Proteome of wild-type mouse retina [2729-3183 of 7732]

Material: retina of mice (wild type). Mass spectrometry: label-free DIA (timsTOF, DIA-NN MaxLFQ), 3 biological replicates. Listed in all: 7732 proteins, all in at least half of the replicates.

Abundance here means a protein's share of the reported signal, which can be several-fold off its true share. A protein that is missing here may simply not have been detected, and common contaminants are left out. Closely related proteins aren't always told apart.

Kinesin-like protein KIF13A (Kif13a): 47 ppm; Thioredoxin domain-containing protein 9 (Txndc9): 47 ppm; U1 small nuclear ribonucleoprotein C (Snrpc): 47 ppm; Stefin-1 (Stfa1): 47 ppm; Histone deacetylase 1 (Hdac1): 47 ppm; Trafficking protein particle complex subunit 1 (Trappc1): 47 ppm; RNA N(6)-adenosine-methyltransferase METTL16 (Mettl16): 47 ppm; SAFB-like transcription modulator (Sltm): 47 ppm; ATP-binding cassette sub-family E member 1 (Abce1): 47 ppm; Pterin-4-alpha-carbinolamine dehydratase 2 (Pcbd2): 47 ppm; Nuclear pore complex protein Nup214 (Nup214): 47 ppm; SAP30-binding protein (Sap30bp): 47 ppm; Tropomodulin-3 (Tmod3): 47 ppm; Cleavage and polyadenylation specificity factor subunit 3 (Cpsf3): 47 ppm; Exosome complex exonuclease RRP42 (Exosc7): 47 ppm; ORM1-like protein 2 (Ormdl2): 47 ppm; E3 ubiquitin-protein ligase BRE1A (Rnf20): 47 ppm; Endoribonuclease LACTB2 (Lactb2): 47 ppm; UDP-N-acetylglucosamine--peptide N-acetylglucosaminyltransferase 110 kDa subunit (Ogt): 47 ppm; Trafficking protein particle complex subunit 5 (Trappc5): 47 ppm; Peptidyl-prolyl cis-trans isomerase E (Ppie): 47 ppm; Secretogranin-1 (Chgb): 47 ppm; Zinc finger protein 143 (Znf143): 47 ppm; Xaa-Pro dipeptidase (Pepd): 47 ppm; Small ribosomal subunit protein mS26 (Mrps26): 47 ppm; Brefeldin A-inhibited guanine nucleotide-exchange protein 1 (Arfgef1): 47 ppm; Protein polybromo-1 (Pbrm1): 47 ppm; Sorting nexin-16 (Snx16): 47 ppm.
Ermin (Ermn): 46 ppm; Keratin, type II cytoskeletal 8 (Krt8): 46 ppm; Mitochondrial potassium channel (Ccdc51): 46 ppm; Arf-GAP with SH3 domain, ANK repeat and PH domain-containing protein 1 (Asap1): 46 ppm; Alkaline phosphatase, tissue-nonspecific isozyme (Alpl): 46 ppm; KH domain-containing, RNA-binding, signal transduction-associated protein 2 (Khdrbs2): 46 ppm; E3 ubiquitin-protein ligase RNF114 (Rnf114): 46 ppm; Propionyl-CoA carboxylase beta chain, mitochondrial (Pccb): 46 ppm; Retinal homeobox protein Rx (Rax): 46 ppm; S-adenosyl-L-methionine-dependent tRNA 4-demethylwyosine synthase TYW1 (Tyw1): 46 ppm; Copine-5 (Cpne5): 46 ppm; LRP chaperone MESD (Mesd): 46 ppm; Ubiquitin carboxyl-terminal hydrolase 47 (Usp47): 46 ppm; Chaperone Ric-8A (Ric8a): 46 ppm; Beta-galactosidase-1-like protein 2 (Glb1l2): 46 ppm; Homeobox protein Meis1 (Meis1): 46 ppm; Hemopexin (Hpx): 46 ppm; Wolframin (Wfs1): 46 ppm; Egl nine homolog 1 (Egln1): 46 ppm; Ras-related protein Rab-3B (Rab3b): 46 ppm; Fragile X messenger ribonucleoprotein 1 (Fmr1): 46 ppm; Lambda-crystallin homolog (Cryl1): 46 ppm; Espin (Espn): 46 ppm; Trinucleotide repeat-containing gene 6B protein (Tnrc6b): 46 ppm; Zinc finger protein 37 (Zfp37): 46 ppm; RING finger protein 214 (Rnf214): 46 ppm; Sortilin (Sort1): 46 ppm; Nuclear autoantigenic sperm protein (Nasp): 46 ppm.
Single-strand selective monofunctional uracil DNA glycosylase (Smug1): 46 ppm; Dynactin subunit 6 (Dctn6): 46 ppm; Dachshund homolog 1 (Dach1): 46 ppm; Ubiquitin-like modifier-activating enzyme 5 (Uba5): 46 ppm; Pyrroline-5-carboxylate reductase 2 (Pycr2): 46 ppm; Pre-B-cell leukemia transcription factor 2 (Pbx2): 46 ppm; Nuclear pore complex protein Nup50 (Nup50): 46 ppm; WD repeat-containing protein 70 (Wdr70): 45 ppm; Translation initiation factor eIF2B subunit epsilon (Eif2b5): 45 ppm; Heat shock protein beta-1 (Hspb1): 45 ppm; Mitochondrial carnitine/acylcarnitine carrier protein (Slc25a20): 45 ppm; Phosphatidylinositol-3,5-bisphosphate 3-phosphatase MTMR2 (Mtmr2): 45 ppm; Oligodendrocyte-myelin glycoprotein (Omg): 45 ppm; RalBP1-associated Eps domain-containing protein 1 (Reps1): 45 ppm; Aftiphilin (Aftph): 45 ppm; Paired box protein Pax-6 (Pax6): 45 ppm; Transcriptional repressor p66-beta (Gatad2b): 45 ppm; Agrin (Agrn): 45 ppm; Membrane-associated guanylate kinase, WW and PDZ domain-containing protein 1 (Magi1): 45 ppm; Mitochondrial intermediate peptidase (Mipep): 45 ppm; Kv channel-interacting protein 4 (Kcnip4): 45 ppm; PRKC apoptosis WT1 regulator protein (Pawr): 45 ppm; Ethanolamine-phosphate cytidylyltransferase (Pcyt2): 45 ppm; Ras GTPase-activating-like protein IQGAP2 (Iqgap2): 45 ppm; NPC intracellular cholesterol transporter 1 (Npc1): 45 ppm; Nuclear cap-binding protein subunit 3 (Ncbp3): 45 ppm; Ribosomal protein S6 kinase alpha-5 (Rps6ka5): 45 ppm; Charged multivesicular body protein 2b (Chmp2b): 45 ppm.
Huntingtin-interacting protein 1 (Hip1): 45 ppm; mRNA (2'-O-methyladenosine-N(6)-)-methyltransferase (Pcif1): 45 ppm; B-cell CLL/lymphoma 7 protein family member A (Bcl7a): 45 ppm; Cyclin-dependent kinase 9 (Cdk9): 45 ppm; Nuclear receptor-interacting protein 2 (Nrip2): 45 ppm; BBSome complex member BBS4 (Bbs4): 45 ppm; Ubiquitin-associated protein 2 (Ubap2): 45 ppm; Protein FAM98A (Fam98a): 45 ppm; DET1- and DDB1-associated protein 1 (Dda1): 45 ppm; GDP-D-glucose phosphorylase 1 (Gdpgp1): 45 ppm; Ankyrin repeat domain-containing protein 46 (Ankrd46): 45 ppm; Ubiquinol-cytochrome c reductase complex assembly factor 1 (Uqcc1): 45 ppm; 5'-3' exoribonuclease 2 (Xrn2): 44 ppm; Copine-3 (Cpne3): 44 ppm; Rab5 GDP/GTP exchange factor (Rabgef1): 44 ppm; Protein transport protein Sec16A (Sec16a): 44 ppm; RING1 and YY1-binding protein (Rybp): 44 ppm; Peroxisomal targeting signal 1 receptor (Pex5): 44 ppm; RNA-binding protein Nova-2 (Nova2): 44 ppm; RNA ligase 1 (Rlig1): 44 ppm; Tubulin polyglutamylase complex subunit 1 (Tpgs1): 44 ppm; 7-methylguanosine phosphate-specific 5'-nucleotidase (Nt5c3b): 44 ppm; Cerebellar degeneration-related protein 2 (Cdr2): 44 ppm; Trafficking protein particle complex subunit 4 (Trappc4): 44 ppm; WW domain-containing adapter protein with coiled-coil (Wac): 44 ppm; Membrane-associated guanylate kinase, WW and PDZ domain-containing protein 3 (Magi3): 44 ppm; WD repeat-containing protein 26 (Wdr26): 44 ppm; ATP-binding cassette sub-family D member 3 (Abcd3): 44 ppm.
Nicotinamide phosphoribosyltransferase (Nampt): 44 ppm; Pre-mRNA-splicing factor RBM22 (Rbm22): 44 ppm; Ubiquitin-protein ligase E3A (Ube3a): 44 ppm; Protein tweety homolog 3 (Ttyh3): 44 ppm; RNA-binding protein 12 (Rbm12): 44 ppm; Centrosomal protein POC5 (Poc5): 44 ppm; Exosome complex component 10 (Exosc10): 44 ppm; BOS complex subunit NCLN (Ncln): 44 ppm; GMP reductase 2 (Gmpr2): 44 ppm; E3 ubiquitin-protein ligase TRIM9 (Trim9): 44 ppm; HIRA-interacting protein 3 (Hirip3): 44 ppm; Thioredoxin reductase-like selenoprotein T (Selenot): 44 ppm; Nuclear pore glycoprotein p62 (Nup62): 44 ppm; Flotillin-1 (Flot1): 44 ppm; Leucine-rich repeat flightless-interacting protein 2 (Lrrfip2): 44 ppm; Sortilin-related receptor (Sorl1): 44 ppm; Tudor and KH domain-containing protein (Tdrkh): 44 ppm; Cytoplasmic phosphatidylinositol transfer protein 1 (Pitpnc1): 44 ppm; Protocadherin gamma-A4 (Pcdhga4): 44 ppm; CUGBP Elav-like family member 2 (Celf2): 44 ppm; Tetratricopeptide repeat protein 9A (Ttc9): 44 ppm; Supervillin (Svil): 44 ppm; Serine/threonine-protein kinase OSR1 (Oxsr1): 44 ppm; ATP-dependent RNA helicase DHX30 (Dhx30): 44 ppm; SH3 and cysteine-rich domain-containing protein 2 (Stac2): 43 ppm; Chromobox protein homolog 8 (Cbx8): 43 ppm; Transportin-2 (Tnpo2): 43 ppm; Serine/threonine-protein kinase mTOR (Mtor): 43 ppm.
Mitochondrial dicarboxylate carrier (Slc25a10): 43 ppm; Acetylcholinesterase (Ache): 43 ppm; FXYD domain-containing ion transport regulator 6 (Fxyd6): 43 ppm; Electron transfer flavoprotein-ubiquinone oxidoreductase, mitochondrial (Etfdh): 43 ppm; RNA-binding protein 27 (Rbm27): 43 ppm; Histone deacetylase complex subunit SAP130 (Sap130): 43 ppm; ATPase WRNIP1 (Wrnip1): 43 ppm; Gamma-aminobutyric acid receptor-associated protein-like 2 (Gabarapl2): 43 ppm; Solute carrier family 25 member 44 (Slc25a44): 43 ppm; NADH dehydrogenase [ubiquinone] 1 alpha subcomplex subunit 6 (Ndufa6): 43 ppm; DNA-directed RNA polymerase II subunit RPB3 (Polr2c): 43 ppm; Spliceosome-associated protein CWC27 homolog (Cwc27): 43 ppm; Golgi SNAP receptor complex member 2 (Gosr2): 43 ppm; Endoplasmic reticulum metallopeptidase 1 (Ermp1): 43 ppm; ATP-binding cassette sub-family F member 2 (Abcf2): 43 ppm; YY1-associated factor 2 (Yaf2): 43 ppm; Echinoderm microtubule-associated protein-like 3 (Eml3): 43 ppm; General transcription factor 3C polypeptide 1 (Gtf3c1): 43 ppm; Complement factor B (Cfb): 43 ppm; CCR4-NOT transcription complex subunit 9 (Cnot9): 43 ppm; Golgin subfamily A member 7 (Golga7): 43 ppm; Alpha-mannosidase 2x (Man2a2): 43 ppm; Glutathione S-transferase theta-2 (Gstt2): 43 ppm; Huntingtin-interacting protein K (Hypk): 43 ppm; Cysteine protease ATG4B (Atg4b): 43 ppm; Charged multivesicular body protein 1a (Chmp1a): 43 ppm; Splicing regulatory glutamine/lysine-rich protein 1 (Srek1): 43 ppm; Mitochondrial fission regulator 1-like (Mtfr1l): 43 ppm.
Trans-Golgi network integral membrane protein 1 (Tgoln1): 43 ppm; Iron-sulfur cluster assembly enzyme ISCU (Iscu): 43 ppm; DnaJ homolog subfamily A member 4 (Dnaja4): 43 ppm; AP-3 complex subunit mu-2 (Ap3m2): 43 ppm; CCR4-NOT transcription complex subunit 3 (Cnot3): 43 ppm; DNA methyltransferase 1-associated protein 1 (Dmap1): 43 ppm; NF-kappa-B essential modulator (Ikbkg): 43 ppm; Tumor necrosis factor alpha-induced protein 3 (Tnfaip3): 43 ppm; B9 domain-containing protein 1 (B9d1): 43 ppm; Acyl-coenzyme A thioesterase MBLAC2 (Mblac2): 43 ppm; Calcium-regulated heat stable protein 1 (Carhsp1): 43 ppm; N-acetyltaurine hydrolase (Pter): 43 ppm; Protein farnesyltransferase subunit beta (Fntb): 43 ppm; Phosphomannomutase 2 (Pmm2): 43 ppm; Coiled-coil domain-containing protein 22 (Ccdc22): 43 ppm; Symplekin (Sympk): 43 ppm; Transcription initiation factor IIA subunit 1 (Gtf2a1): 43 ppm; GMP reductase 1 (Gmpr): 43 ppm; G-patch domain and KOW motifs-containing protein (Gpkow): 43 ppm; Protein PTHB1 (Bbs9): 43 ppm; Dedicator of cytokinesis protein 7 (Dock7): 43 ppm; Melanoma-associated antigen D1 (Maged1): 43 ppm; Pyridoxal phosphate homeostasis protein (Plpbp): 43 ppm; Enoyl-CoA delta isomerase 2 (Eci2): 43 ppm; Nidogen-1 (Nid1): 42 ppm; Oxaloacetate tautomerase FAHD1, mitochondrial (Fahd1): 42 ppm; Decorin (Dcn): 42 ppm; Perilipin-3 (Plin3): 42 ppm.
Lysosome membrane protein 2 (Scarb2): 42 ppm; Glutamate-rich protein 5 (Erich5): 42 ppm; Glutathione S-transferase theta-3 (Gstt3): 42 ppm; FAS-associated factor 1 (Faf1): 42 ppm; Sorting nexin-18 (Snx18): 42 ppm; CD82 antigen (Cd82): 42 ppm; Regulator of G-protein signaling 8 (Rgs8): 42 ppm; Nucleoporin Nup43 (Nup43): 42 ppm; Protein JTB (Jtb): 42 ppm; Filamin-B (Flnb): 42 ppm; Quinone oxidoreductase-like protein 1 (Cryzl1): 42 ppm; Mitotic spindle assembly checkpoint protein MAD1 (Mad1l1): 42 ppm; Protein enabled homolog (Enah): 42 ppm; Synaptotagmin-6 (Syt6): 42 ppm; Transmembrane 9 superfamily member 2 (Tm9sf2): 42 ppm; Galactose mutarotase (Galm): 42 ppm; Coiled-coil domain-containing protein 25 (Ccdc25): 42 ppm; Nuclear envelope pore membrane protein POM 121 (Pom121): 42 ppm; WD repeat-containing protein 47 (Wdr47): 42 ppm; ADP-ribosylation factor-binding protein GGA1 (Gga1): 42 ppm; Cadherin-related family member 1 (Cdhr1): 42 ppm; BTB/POZ domain-containing protein KCTD16 (Kctd16): 42 ppm; Ubiquitin-conjugating enzyme E2 D1 (Ube2d1): 42 ppm; ADP-ribosylation factor-like protein 2 (Arl2): 42 ppm; Iron-sulfur cluster co-chaperone protein HscB (Hscb): 42 ppm; Vacuolar protein-sorting-associated protein 36 (Vps36): 42 ppm; Maleylacetoacetate isomerase (Gstz1): 42 ppm; Probable E3 ubiquitin-protein ligase IRF2BPL (Irf2bpl): 42 ppm.
Propionyl-CoA carboxylase alpha chain, mitochondrial (Pcca): 42 ppm; Carbonyl reductase [NADPH] 3 (Cbr3): 42 ppm; N-acetyl-D-glucosamine kinase (Nagk): 42 ppm; C-type lectin domain family 2 member L (Clec2l): 42 ppm; UPF0235 protein C15orf40 homolog (Q9CRC3): 42 ppm; Hydroxymethylglutaryl-CoA synthase, cytoplasmic (Hmgcs1): 42 ppm; UPF0688 protein C1orf174 homolog (Q80WR5): 42 ppm; Iron-sulfur clusters transporter ABCB7, mitochondrial (Abcb7): 42 ppm; RNA polymerase II-associated protein 3 (Rpap3): 42 ppm; 4'-phosphopantetheine phosphatase (Pank4): 42 ppm; Transcriptional regulator ATRX (Atrx): 42 ppm; Negative elongation factor D (Nelfcd): 42 ppm; Alpha-2-macroglobulin-P (A2m): 42 ppm; Spermatogenesis-associated serine-rich protein 2 (Spats2): 42 ppm; GH3 domain-containing protein (Ghdc): 42 ppm; DnaJ homolog subfamily B member 6 (Dnajb6): 42 ppm; U4/U6 small nuclear ribonucleoprotein Prp3 (Prpf3): 42 ppm; Unconventional myosin-XVIIIa (Myo18a): 42 ppm; Exportin-5 (Xpo5): 42 ppm; DDB1- and CUL4-associated factor 8 (Dcaf8): 42 ppm; Translational activator of cytochrome c oxidase 1 (Taco1): 42 ppm; DnaJ homolog subfamily C member 24 (Dnajc24): 41 ppm; Cullin-2 (Cul2): 41 ppm; Serine/threonine-protein kinase TAO3 (Taok3): 41 ppm; Small ribosomal subunit protein mS23 (Mrps23): 41 ppm; Phosphatidylinositol 5-phosphate 4-kinase type-2 alpha (Pip4k2a): 41 ppm; Embigin (Emb): 41 ppm; Ubiquitin carboxyl-terminal hydrolase 19 (Usp19): 41 ppm.
Ephrin type-B receptor 2 (Ephb2): 41 ppm; RNA binding motif protein, X-linked-like-1 (Rbmxl1): 41 ppm; Citramalyl-CoA lyase, mitochondrial (Clybl): 41 ppm; Lysine-specific demethylase 3B (Kdm3b): 41 ppm; Nucleosome assembly protein 1-like 5 (Nap1l5): 41 ppm; Exopolyphosphatase PRUNE1 (Prune1): 41 ppm; Large ribosomal subunit protein eL42 (Rpl36a): 41 ppm; Rho-associated protein kinase 2 (Rock2): 41 ppm; tRNA (34-2'-O)-methyltransferase regulator WDR6 (Wdr6): 41 ppm; N-alpha-acetyltransferase 25, NatB auxiliary subunit (Naa25): 41 ppm; Vesicle transport protein GOT1B (Golt1b): 41 ppm; Stromal cell-derived factor 2 (Sdf2): 41 ppm; EPM2A-interacting protein 1 (Epm2aip1): 41 ppm; BUD13 homolog (Bud13): 41 ppm; Muscleblind-like protein 2 (Mbnl2): 41 ppm; AT-rich interactive domain-containing protein 1B (Arid1b): 41 ppm; Guanine nucleotide-binding protein subunit alpha-13 (Gna13): 41 ppm; Vacuolar protein sorting-associated protein 37B (Vps37b): 41 ppm; Protein FAM241B (Fam241b): 41 ppm; GRIP and coiled-coil domain-containing protein 1 (Gcc1): 41 ppm; Lysosomal protective protein (Ctsa): 41 ppm; ATP-dependent clpX-like chaperone, mitochondrial (Clpx): 41 ppm; Ashwin (Q922M7): 41 ppm; Dematin (Dmtn): 41 ppm; Activity-dependent neuroprotector homeobox protein (Adnp): 41 ppm; Pyridoxine-5'-phosphate oxidase (Pnpo): 41 ppm; Leucine-rich repeat, immunoglobulin-like domain and transmembrane domain-containing protein 3 (Lrit3): 41 ppm; Glutathione S-transferase theta-1 (Gstt1): 41 ppm.
Importin subunit alpha-7 (Kpna6): 41 ppm; Lysosomal acid phosphatase (Acp2): 41 ppm; Misshapen-like kinase 1 (Mink1): 41 ppm; OCIA domain-containing protein 2 (Ociad2): 41 ppm; Long-chain fatty acid transport protein 4 (Slc27a4): 41 ppm; Calcium/calmodulin-dependent protein kinase type IV (Camk4): 41 ppm; Pleckstrin homology domain-containing family O member 2 (Plekho2): 41 ppm; Transmembrane protein 263 (Tmem263): 41 ppm; Protein FAM204A (Fam204a): 41 ppm; Transmembrane protein 33 (Tmem33): 41 ppm; Signal transducer and activator of transcription 3 (Stat3): 41 ppm; Arf-GAP domain and FG repeat-containing protein 1 (Agfg1): 41 ppm; Chromodomain-helicase-DNA-binding protein 7 (Chd7): 40 ppm; Proline-rich transmembrane protein 1 (Prrt1): 40 ppm; Sorbin and SH3 domain-containing protein 2 (Sorbs2): 40 ppm; Nuclear RNA export factor 1 (Nxf1): 40 ppm; Arginine and glutamate-rich protein 1 (Arglu1): 40 ppm; YTH domain-containing family protein 2 (Ythdf2): 40 ppm; Carbonic anhydrase-related protein (Ca8): 40 ppm; CYFIP-related Rac1 interactor A (Cyria): 40 ppm; Ubiquitin conjugation factor E4 B (Ube4b): 40 ppm; Osteoclast-stimulating factor 1 (Ostf1): 40 ppm; Inhibitor of growth protein 4 (Ing4): 40 ppm; Exocyst complex component 2 (Exoc2): 40 ppm; Melanoma inhibitory activity protein 2 (Mia2): 40 ppm; Guanine nucleotide-exchange factor SEC12 (Preb): 40 ppm; MAM domain-containing glycosylphosphatidylinositol anchor protein 1 (Mdga1): 40 ppm; STE20/SPS1-related proline-alanine-rich protein kinase (Stk39): 40 ppm.
PRKCA-binding protein (Pick1): 40 ppm; Protein EFR3 homolog A (Efr3a): 40 ppm; Synergin gamma (Synrg): 40 ppm; Myosin phosphatase Rho-interacting protein (Mprip): 40 ppm; Chloride channel CLIC-like protein 1 (Clcc1): 40 ppm; Ganglioside GM2 activator (Gm2a): 40 ppm; Eukaryotic translation initiation factor 2A (Eif2a): 40 ppm; Tubulin-specific chaperone D (Tbcd): 40 ppm; Exosome complex component RRP43 (Exosc8): 40 ppm; Tubby protein (Tub): 40 ppm; BBSome complex member BBS5 (Bbs5): 40 ppm; Substance-P receptor (Tacr1): 40 ppm; Regulatory-associated protein of mTOR (Rptor): 40 ppm; SEC23-interacting protein (Sec23ip): 40 ppm; Transmembrane protein 41B (Tmem41b): 40 ppm; Nuclear pore complex protein Nup98-Nup96 (Nup98): 40 ppm; Replication protein A 14 kDa subunit (Rpa3): 40 ppm; Integral membrane protein 2B (Itm2b): 40 ppm; Ankyrin repeat and MYND domain-containing protein 2 (Ankmy2): 40 ppm; Bifunctional polynucleotide phosphatase/kinase (Pnkp): 40 ppm; Swi5-dependent recombination DNA repair protein 1 homolog (Sfr1): 40 ppm; RNA polymerase-associated protein RTF1 homolog (Rtf1): 40 ppm; Mitochondrial import inner membrane translocase subunit Tim10 (Timm10): 40 ppm; Protein Hikeshi (Hikeshi): 40 ppm; Bromodomain-containing protein 9 (Brd9): 40 ppm; Dystrobrevin alpha (Dtna): 39 ppm; E3 ubiquitin-protein ligase BRE1B (Rnf40): 39 ppm; Protein YIF1B (Yif1b): 39 ppm.
UDP-N-acetylhexosamine pyrophosphorylase (Uap1): 39 ppm; Cytochrome c oxidase subunit 7A2-like, mitochondrial (Cox7a2l): 39 ppm; Pikachurin (Egflam): 39 ppm; Phosphatidylinositol-3-phosphate phosphatase MTMR7 (Mtmr7): 39 ppm; Pseudouridylate synthase RPUSD2 (Rpusd2): 39 ppm; Oxysterol-binding protein-related protein 1 (Osbpl1a): 39 ppm; Arginyl-tRNA--protein transferase 1 (Ate1): 39 ppm; Regulator of microtubule dynamics protein 1 (Rmdn1): 39 ppm; Ubiquitin-conjugating enzyme E2 A (Ube2a): 39 ppm; Rho guanine nucleotide exchange factor 10-like protein (Arhgef10l): 39 ppm; Periodic tryptophan protein 1 homolog (Pwp1): 39 ppm; GTP-binding protein Di-Ras1 (Diras1): 39 ppm; DNA polymerase lambda (Poll): 39 ppm; Guanine nucleotide-binding protein G(i) subunit alpha-3 (Gnai3): 39 ppm; U4/U6 small nuclear ribonucleoprotein Prp4 (Prpf4): 39 ppm; DnaJ homolog subfamily B member 12 (Dnajb12): 39 ppm; Vacuolar protein sorting-associated protein 37A (Vps37a): 39 ppm; N(6)-adenosine-methyltransferase catalytic subunit METTL3 (Mettl3): 39 ppm; PHD finger protein 14 (Phf14): 39 ppm; Kelch repeat and BTB domain-containing protein 11 (Kbtbd11): 39 ppm; CREB-regulated transcription coactivator 1 (Crtc1): 39 ppm; N-terminal EF-hand calcium-binding protein 2 (Necab2): 39 ppm; Calpain-7 (Capn7): 39 ppm; A-kinase anchor protein 9 (Akap9): 39 ppm; Sulfotransferase 4A1 (Sult4a1): 39 ppm; KH homology domain-containing protein 4 (Khdc4): 39 ppm; B-cell CLL/lymphoma 7 protein family member B (Bcl7b): 39 ppm; Acyl-coenzyme A thioesterase 13 (Acot13): 39 ppm.
Triokinase/FMN cyclase (Tkfc): 39 ppm; Transmembrane protein 43 (Tmem43): 39 ppm; KH domain-containing RNA-binding protein QKI (Qki): 39 ppm; BCL2/adenovirus E1B 19 kDa protein-interacting protein 3 (Bnip3): 39 ppm; Serine/threonine-protein phosphatase 1 regulatory subunit 10 (Ppp1r10): 39 ppm; NmrA-like family domain-containing protein 1 (Nmral1): 39 ppm; S-methyl-5'-thioadenosine phosphorylase (Mtap): 39 ppm; Major urinary protein 4 (Mup4): 39 ppm; Ubiquitin carboxyl-terminal hydrolase MINDY-2 (Mindy2): 39 ppm; Mitochondrial peptide methionine sulfoxide reductase (Msra): 39 ppm; Brain-enriched guanylate kinase-associated protein (Begain): 39 ppm; ETS-related transcription factor Elf-2 (Elf2): 39 ppm; Serine/threonine-protein phosphatase 4 regulatory subunit 3A (Ppp4r3a): 39 ppm; Protein prune homolog 2 (Prune2): 39 ppm; Sulfite oxidase, mitochondrial (Suox): 39 ppm; Catalase (Cat): 39 ppm; Lysine-specific demethylase 4C (Kdm4c): 39 ppm; Ras-related protein M-Ras (Mras): 39 ppm; Protein MEMO1 (Memo1): 39 ppm; Inactive tyrosine-protein kinase 7 (Ptk7): 39 ppm; Prefoldin subunit 5 (Pfdn5): 39 ppm; Regulatory factor X-associated protein (Rfxap): 39 ppm; Phosphatidylserine synthase 2 (Ptdss2): 39 ppm; Urea transporter 1 (Slc14a1): 39 ppm; Paired amphipathic helix protein Sin3a (Sin3a): 39 ppm; Caveolae-associated protein 2 (Cavin2): 38 ppm; Type II inositol 1,4,5-trisphosphate 5-phosphatase (Inpp5b): 38 ppm; Disks large-associated protein 2 (Dlgap2): 38 ppm.
Calcipressin-1 (Rcan1): 38 ppm; Ataxin-2 (Atxn2): 38 ppm; Serine/arginine-rich splicing factor 9 (Srsf9): 38 ppm; Testis-expressed protein 264 homolog (Tex264): 38 ppm; Ubiquitin-conjugating enzyme E2 G2 (Ube2g2): 38 ppm; Peroxiredoxin-4 (Prdx4): 38 ppm; Equilibrative nucleoside transporter 1 (Slc29a1): 38 ppm; Bifunctional 3'-phosphoadenosine 5'-phosphosulfate synthase 1 (Papss1): 38 ppm; Histone lysine acetyltransferase CREBBP (Crebbp): 38 ppm; Sodium/potassium/calcium exchanger 3 (Slc24a3): 38 ppm; LYR motif-containing protein 4 (Lyrm4): 38 ppm; Chondroitin sulfate proteoglycan 4 (Cspg4): 38 ppm; Bromodomain-containing protein 8 (Brd8): 38 ppm; SUN domain-containing protein 2 (Sun2): 38 ppm; Serine/threonine-protein kinase LATS1 (Lats1): 38 ppm; Coiled-coil domain-containing protein 126 (Ccdc126): 38 ppm; Mitochondrial adenyl nucleotide antiporter SLC25A23 (Slc25a23): 38 ppm; Translation initiation factor eIF2B subunit alpha (Eif2b1): 38 ppm; Nuclear pore complex protein Nup155 (Nup155): 38 ppm; E3 ubiquitin-protein ligase RNF126 (Rnf126): 38 ppm; Intracellular hyaluronan-binding protein 4 (Habp4): 38 ppm; Transforming acidic coiled-coil-containing protein 1 (Tacc1): 38 ppm; Coiled-coil-helix-coiled-coil-helix domain-containing protein 7 (Chchd7): 38 ppm; Carboxypeptidase D (Cpd): 38 ppm; Acetyl-coenzyme A synthetase, cytoplasmic (Acss2): 38 ppm; Kynurenine--oxoglutarate transaminase 3 (Kyat3): 38 ppm; Cadherin-13 (Cdh13): 38 ppm; Junction-mediating and -regulatory protein (Jmy): 38 ppm.
Splicing factor, arginine/serine-rich 19 (Scaf1): 38 ppm; Ribosome biogenesis protein WDR12 (Wdr12): 38 ppm; Uroporphyrinogen decarboxylase (Urod): 38 ppm; Rho guanine nucleotide exchange factor 7 (Arhgef7): 38 ppm; Cohesin subunit SA-2 (Stag2): 38 ppm; ELAV-like protein 4 (Elavl4): 38 ppm; Amidophosphoribosyltransferase (Ppat): 38 ppm; Adenylate cyclase type 2 (Adcy2): 38 ppm; Delta-1-pyrroline-5-carboxylate synthase (Aldh18a1): 38 ppm; Ribose-phosphate pyrophosphokinase 1 (Prps1): 38 ppm; Lariat debranching enzyme (Dbr1): 38 ppm; WD repeat-containing protein 48 (Wdr48): 38 ppm; Multiple inositol polyphosphate phosphatase 1 (Minpp1): 38 ppm; Cofilin-2 (Cfl2): 37 ppm; WD repeat-containing protein 54 (Wdr54): 37 ppm; Serum paraoxonase/arylesterase 2 (Pon2): 37 ppm; Receptor-type tyrosine-protein phosphatase delta (Ptprd): 37 ppm; Regulation of nuclear pre-mRNA domain-containing protein 1A (Rprd1a): 37 ppm; Putative monooxygenase p33MONOX (P33monox): 37 ppm; Ras-related GTP-binding protein C (Rragc): 37 ppm; Aquaporin-1 (Aqp1): 37 ppm; Ubiquitin-conjugating enzyme E2 R2 (Ube2r2): 37 ppm; Formin-2 (Fmn2): 37 ppm; Nuclear distribution protein nudE-like 1 (Ndel1): 37 ppm; EH domain-containing protein 2 (Ehd2): 37 ppm; Protein ELFN1 (Elfn1): 37 ppm; Nucleoporin NUP35 (Nup35): 37 ppm; Elongator complex protein 1 (Elp1): 37 ppm.
Integrin beta-5 (Itgb5): 37 ppm; Peptidyl-tRNA hydrolase 2, mitochondrial (Ptrh2): 37 ppm; Transmembrane protein 11, mitochondrial (Tmem11): 37 ppm; Probable rRNA-processing protein EBP2 (Ebna1bp2): 37 ppm; Laminin subunit gamma-1 (Lamc1): 37 ppm; Kinesin-like protein KIF3A (Kif3a): 37 ppm; CDK5 regulatory subunit-associated protein 3 (Cdk5rap3): 37 ppm.